# ATP synthase subunit alpha (atpA) in Citrobacter rodentium [D2THA4]

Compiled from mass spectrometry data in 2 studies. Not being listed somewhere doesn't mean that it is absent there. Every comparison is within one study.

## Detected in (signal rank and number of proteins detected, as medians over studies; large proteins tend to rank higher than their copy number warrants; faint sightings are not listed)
- colon epithelium (Mus musculus with Citrobacter rodentium): no. 3900 of 6300 (1 study)

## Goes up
- wild-type C. rodentium-attached cells (6 dpi) vs uninfected [EpCAM+ colonic epithelial cells sorted from distal colon of C57BL/6 mice]: 15× (n=3)
- CRM12 C. rodentium-attached cells (6 dpi) vs uninfected [EpCAM+ colonic epithelial cells sorted from distal colon of C57BL/6 mice]: 6.6× (n=3)
- C. rodentium-attached vs non-attached cells, wild-type infection at 6 dpi [EpCAM+ colonic epithelial cells sorted from distal colon of C57BL/6 mice]: 11× (n=3)
- C. rodentium-attached vs non-attached cells, CRM12 infection at 6 dpi [EpCAM+ colonic epithelial cells sorted from distal colon of C57BL/6 mice]: 4.9× (n=3)